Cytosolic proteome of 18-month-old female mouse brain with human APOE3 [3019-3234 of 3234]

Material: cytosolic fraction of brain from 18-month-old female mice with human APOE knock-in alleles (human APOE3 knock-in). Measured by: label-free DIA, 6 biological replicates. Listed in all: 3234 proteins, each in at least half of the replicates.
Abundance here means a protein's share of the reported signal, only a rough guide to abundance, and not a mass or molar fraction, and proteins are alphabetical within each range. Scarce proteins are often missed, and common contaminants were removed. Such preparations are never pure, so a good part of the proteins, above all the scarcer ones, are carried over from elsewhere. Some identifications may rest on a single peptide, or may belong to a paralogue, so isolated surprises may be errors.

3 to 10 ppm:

| gene | name |
| --- | --- |
| Abcb9 | ABC-type oligopeptide transporter ABCB9 |
| Acin1 | Apoptotic chromatin condensation inducer in the nucleus |
| Adcy8 | Adenylate cyclase type 8 |
| Agap1 | Arf-GAP with GTPase, ANK repeat and PH domain-containing protein 1 |
| Ankmy2 | Ankyrin repeat and MYND domain-containing protein 2 |
| Arih2 | E3 ubiquitin-protein ligase ARIH2 |
| Armc9 | LisH domain-containing protein ARMC9 |
| Bag1 | BAG family molecular chaperone regulator 1 |
| Bcam | Basal cell adhesion molecule |
| Bcar1 | Breast cancer anti-estrogen resistance protein 1 |
| Becn1 | Beclin-1 |
| C3 | Complement C3 |
| Capn1 | Calpain-1 catalytic subunit |
| Caskin2 | Caskin-2 |
| Ccdc43 | Coiled-coil domain-containing protein 43 |
| Ccdc91 | Coiled-coil domain-containing protein 91 |
| Cd38 | ADP-ribosyl cyclase/cyclic ADP-ribose hydrolase 1 |
| Cd81 | CD81 antigen |
| Cd99l2 | CD99 antigen-like protein 2 |
| Cdc37l1 | Hsp90 co-chaperone Cdc37-like 1 |
| Cend1 | Cell cycle exit and neuronal differentiation protein 1 |
| Chit1 | Chitotriosidase-1 |
| Clcn3 | H(+)/Cl(-) exchange transporter 3 |
| Cmip | C-Maf-inducing protein |
| Cog7 | Conserved oligomeric Golgi complex subunit 7 |
| Commd1 | COMM domain-containing protein 1 |
| Cox6a1 | Cytochrome c oxidase subunit 6A1, mitochondrial |
| Custos | Protein CUSTOS |
| Diaph1 | Protein diaphanous homolog 1 |
| Dnajb6 | DnaJ homolog subfamily B member 6 |
| Dym | Dymeclin |
| Exoc3 | Exocyst complex component 3 |
| Faf2 | FAS-associated factor 2 |
| Fam107b | Protein FAM107B |
| Fbxo21 | F-box only protein 21 |
| Fermt3 | Fermitin family homolog 3 |
| Fgb | Fibrinogen beta chain |
| Fhip1b | FHF complex subunit HOOK-interacting protein 1B |
| Frmd4a | FERM domain-containing protein 4A |
| Gabarapl1 | Gamma-aminobutyric acid receptor-associated protein-like 1 |
| Gabbr2 | Gamma-aminobutyric acid type B receptor subunit 2 |
| Gfer | FAD-linked sulfhydryl oxidase ALR |
| Ggact | Gamma-glutamylaminecyclotransferase |
| Gid8 | Glucose-induced degradation protein 8 homolog |
| Golga3 | Golgin subfamily A member 3 |
| Gprasp2 | G-protein coupled receptor-associated sorting protein 2 |
| Gtf2f2 | General transcription factor IIF subunit 2 |
| Ilkap | Integrin-linked kinase-associated serine/threonine phosphatase 2C |
| Ipo13 | Importin-13 |
| Irf2bp2 | Interferon regulatory factor 2-binding protein 2 |
| Kcnb1 | Potassium voltage-gated channel subfamily B member 1 |
| Kdm1a | Lysine-specific histone demethylase 1A |
| Kiaa1671 | Uncharacterized protein KIAA1671 |
| Lactb2 | Endoribonuclease LACTB2 |
| Luc7l3 | Luc7-like protein 3 |
| Lysmd1 | LysM and putative peptidoglycan-binding domain-containing protein 1 |
| Map2k5 | Dual specificity mitogen-activated protein kinase kinase 5 |
| Map4k4 | Mitogen-activated protein kinase kinase kinase kinase 4 |
| Map9 | Microtubule-associated protein 9 |
| Med25 | Mediator of RNA polymerase II transcription subunit 25 |
| Mef2d | Myocyte-specific enhancer factor 2D |
| Mindy2 | Ubiquitin carboxyl-terminal hydrolase MINDY-2 |
| Mon1b | Vacuolar fusion protein MON1 homolog B |
| Mrpl12 | Large ribosomal subunit protein bL12m |
| Mrrf | Ribosome-recycling factor, mitochondrial |
| Mta2 | Metastasis-associated protein MTA2 |
| Mtcl1 | Microtubule cross-linking factor 1 |
| Mvb12b | Multivesicular body subunit 12B |
| Mybbp1a | Myb-binding protein 1A |
| Mycbp2 | E3 ubiquitin-protein ligase MYCBP2 |
| Myo5b | Unconventional myosin-Vb |
| Nherf2 | Na(+)/H(+) exchange regulatory cofactor NHE-RF2 |
| Nipa1 | Magnesium transporter NIPA1 |
| Nrn1 | Neuritin |
| Nsun2 | RNA cytosine C(5)-methyltransferase NSUN2 |
| Nt5c1a | Cytosolic 5'-nucleotidase 1A |
| Nup155 | Nuclear pore complex protein Nup155 |
| P06330 | Ig heavy chain V region AC38 205.12 |
| Pbrm1 | Protein polybromo-1 |
| Pbx1 | Pre-B-cell leukemia transcription factor 1 |
| Pde1c | Dual specificity calcium/calmodulin-dependent 3',5'-cyclic nucleotide phosphodiesterase 1C |
| Pdp1 | [Pyruvate dehydrogenase [acetyl-transferring]]-phosphatase 1, mitochondrial |
| Pex19 | Peroxisomal biogenesis factor 19 |
| Pfkfb2 | 6-phosphofructo-2-kinase/fructose-2,6-bisphosphatase 2 |
| Pgap1 | GPI inositol-deacylase |
| Phospho2 | Pyridoxal phosphate phosphatase PHOSPHO2 |
| Pip4p2 | Type 2 phosphatidylinositol 4,5-bisphosphate 4-phosphatase |
| Pitpnm3 | Membrane-associated phosphatidylinositol transfer protein 3 |
| Plpp6 | Polyisoprenoid diphosphate/phosphate phosphohydrolase PLPP6 |
| Ppp1r13l | RelA-associated inhibitor |
| Ppp4r2 | Serine/threonine-protein phosphatase 4 regulatory subunit 2 |
| Ptbp3 | Polypyrimidine tract-binding protein 3 |
| Ptp4a2 | Protein tyrosine phosphatase type IVA 2 |
| Pxmp2 | Peroxisomal membrane protein 2 |
| Pycard | Apoptosis-associated speck-like protein containing a CARD |
| Pym1 | Partner of Y14 and mago |
| Rapgef4 | Rap guanine nucleotide exchange factor 4 |
| Rgn | Regucalcin |
| Ric8b | Chaperone Ric-8B |
| Rnf114 | E3 ubiquitin-protein ligase RNF114 |
| Rnf20 | E3 ubiquitin-protein ligase BRE1A |
| Rps6kb1 | Ribosomal protein S6 kinase beta-1 |
| Rrp1 | Ribosomal RNA processing protein 1 homolog A |
| Rsl1d1 | Ribosomal L1 domain-containing protein 1 |
| Rtp2 | Receptor-transporting protein 2 |
| Sdc3 | Syndecan-3 |
| Sdcbp | Syntenin-1 |
| Sec61b | Protein transport protein Sec61 subunit beta |
| Sema7a | Semaphorin-7A |
| Septin10 | Septin-10 |
| Slc7a10 | Asc-type amino acid transporter 1 |
| Slc7a5 | Large neutral amino acids transporter small subunit 1 |
| Smad2 | Mothers against decapentaplegic homolog 2 |
| Smarce1 | SWI/SNF-related matrix-associated actin-dependent regulator of chromatin subfamily E member 1 |
| Snrpf | Small nuclear ribonucleoprotein F |
| Specc1 | Cytospin-B |
| Supt6h | Transcription elongation factor SPT6 |
| Svop | Synaptic vesicle 2-related protein |
| Tacc1 | Transforming acidic coiled-coil-containing protein 1 |
| Tax1bp3 | Tax1-binding protein 3 |
| Tbc1d8b | TBC1 domain family member 8B |
| Telo2 | Telomere length regulation protein TEL2 homolog |
| Tex2 | Testis-expressed protein 2 |
| Tmpo | Lamina-associated polypeptide 2, isoforms beta/delta/epsilon/gamma |
| Tra2b | Transformer-2 protein homolog beta |
| Trmt5 | tRNA (guanine(37)-N(1))-methyltransferase |
| Tspan2 | Tetraspanin-2 |
| Ttl | Tubulin--tyrosine ligase |
| Ubac2 | Ubiquitin-associated domain-containing protein 2 |
| Ube2f | NEDD8-conjugating enzyme UBE2F |
| Vamp3 | Vesicle-associated membrane protein 3 |
| Vps33a | Vacuolar protein sorting-associated protein 33A |
| Vps37c | Vacuolar protein sorting-associated protein 37C |
| Wdr20 | WD repeat-containing protein 20 |
| Xkr4 | XK-related protein 4 |
| Xrcc5 | X-ray repair cross-complementing protein 5 |
| Ybx3 | Y-box-binding protein 3 |
| Yes1 | Tyrosine-protein kinase Yes |
| Znf385a | Zinc finger protein 385A |
| Znfx1 | NFX1-type zinc finger-containing protein 1 |

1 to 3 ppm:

| gene | protein name |
| --- | --- |
| Agbl4 | Cytosolic carboxypeptidase 6 |
| Anapc4 | Anaphase-promoting complex subunit 4 |
| Arhgef1 | Rho guanine nucleotide exchange factor 1 |
| Arhgef10 | Rho guanine nucleotide exchange factor 10 |
| Armc1 | Armadillo repeat-containing protein 1 |
| Atad1 | Outer mitochondrial transmembrane helix translocase |
| Atf2 | Cyclic AMP-dependent transcription factor ATF-2 |
| Atxn3 | Ataxin-3 |
| Bag3 | BAG family molecular chaperone regulator 3 |
| Bpifa1 | BPI fold-containing family A member 1 |
| Chga | Chromogranin-A |
| Chgb | Secretogranin-1 |
| Cog4 | Conserved oligomeric Golgi complex subunit 4 |
| Dipk1b | Divergent protein kinase domain 1B |
| Fbxo33 | F-box only protein 33 |
| Fmn2 | Formin-2 |
| Gan | Gigaxonin |
| Glcci1 | Glucocorticoid-induced transcript 1 protein |
| Gpr37l1 | G-protein coupled receptor 37-like 1 |
| H2ax | Histone H2AX |
| Hgh1 | Protein HGH1 homolog |
| Hook1 | Protein Hook homolog 1 |
| Igkc | Immunoglobulin kappa constant |
| Itih3 | Inter-alpha-trypsin inhibitor heavy chain H3 |
| Jchain | Immunoglobulin J chain |
| Kif3c | Kinesin-like protein KIF3C |
| Lemd3 | Inner nuclear membrane protein Man1 |
| Map3k4 | Mitogen-activated protein kinase kinase kinase 4 |
| Mtmr2 | Phosphatidylinositol-3,5-bisphosphate 3-phosphatase MTMR2 |
| Nacad | NAC-alpha domain-containing protein 1 |
| Nelfa | Negative elongation factor A |
| Npc1 | NPC intracellular cholesterol transporter 1 |
| Nr3c1 | Glucocorticoid receptor |
| Nudcd2 | NudC domain-containing protein 2 |
| Ogfrl1 | Opioid growth factor receptor-like protein 1 |
| P2rx7 | P2X purinoceptor 7 |
| Ppp1r12c | Protein phosphatase 1 regulatory subunit 12C |
| Prp4k | Serine/threonine-protein kinase PRP4 homolog |
| Prrc1 | Protein PRRC1 |
| Ptov1 | Prostate tumor-overexpressed gene 1 protein homolog |
| Q9CWU4 | UPF0690 protein C1orf52 homolog |
| Rbck1 | RanBP-type and C3HC4-type zinc finger-containing protein 1 |
| Rbfox1 | RNA binding protein fox-1 homolog 1 |
| Rbfox3 | RNA binding protein fox-1 homolog 3 |
| Rcc1 | Regulator of chromosome condensation |
| Rnf31 | E3 ubiquitin-protein ligase RNF31 |
| Rpl28 | Large ribosomal subunit protein eL28 |
| Scfd2 | Sec1 family domain-containing protein 2 |
| Sec61a1 | Protein transport protein Sec61 subunit alpha isoform 1 |
| Serping1 | Plasma protease C1 inhibitor |
| Slc25a18 | Mitochondrial glutamate carrier 2 |
| Smarcd1 | SWI/SNF-related matrix-associated actin-dependent regulator of chromatin subfamily D member 1 |
| Strada | STE20-related kinase adapter protein alpha |
| Stx4 | Syntaxin-4 |
| Tbl1xr1 | F-box-like/WD repeat-containing protein TBL1XR1 |
| Tbl2 | Transducin beta-like protein 2 |
| Thrap3 | Thyroid hormone receptor-associated protein 3 |
| Ube2e3 | Ubiquitin-conjugating enzyme E2 E3 |
| Ugt8 | 2-hydroxyacylsphingosine 1-beta-galactosyltransferase |
| Usp13 | Ubiquitin carboxyl-terminal hydrolase 13 |
| Vezt | Vezatin |
| Zbtb18 | Zinc finger and BTB domain-containing protein 18 |
| Zc3hc1 | Zinc finger C3HC-type protein 1 |

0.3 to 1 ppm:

| gene | description |
| --- | --- |
| Aass | Alpha-aminoadipic semialdehyde synthase, mitochondrial |
| Atr | Serine/threonine-protein kinase ATR |
| Bcl7a | B-cell CLL/lymphoma 7 protein family member A |
| Echdc2 | Enoyl-CoA hydratase domain-containing protein 2, mitochondrial |
| Hacl1 | 2-hydroxyacyl-CoA lyase 1 |
| Hgsnat | Heparan-alpha-glucosaminide N-acetyltransferase |
| Lipa | Lysosomal acid lipase/cholesteryl ester hydrolase |
| Myadm | Myeloid-associated differentiation marker |
| Ppp1r3e | Protein phosphatase 1 regulatory subunit 3E |
| Q9CPS8 | Small membrane A-kinase anchor protein |
| Rps29 | Small ribosomal subunit protein uS14 |
| Tbc1d22a | TBC1 domain family member 22A |
| Tradd | Tumor necrosis factor receptor type 1-associated DEATH domain protein |